PF3D7_0110400 (DNA-directed RNA polymerase II subunit RPB9, putative) in Plasmodium falciparum

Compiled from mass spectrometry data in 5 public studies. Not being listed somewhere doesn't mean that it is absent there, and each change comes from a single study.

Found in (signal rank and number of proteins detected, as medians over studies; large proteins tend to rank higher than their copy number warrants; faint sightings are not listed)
gametocytes — #1000 of 4300 (1 study)
asexual blood stage (Plasmodium falciparum with Homo sapiens) — #1500 of 5900 (1 study)
cultured cells (Plasmodium falciparum with Homo sapiens) — #1200 of 2500 (1 study)
cultured cells — #1600 of 3800 (2 studies, 1400 to 1900)

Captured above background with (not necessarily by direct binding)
PfSAMS-GFP-BirA pull-down vs wild-type NF54 control pull-down — streptavidin pull-downs from schizont-stage Plasmodium falciparum NF54 parasites cultured in human erythrocytes — quantified only in PfSAMS BioID (n=3)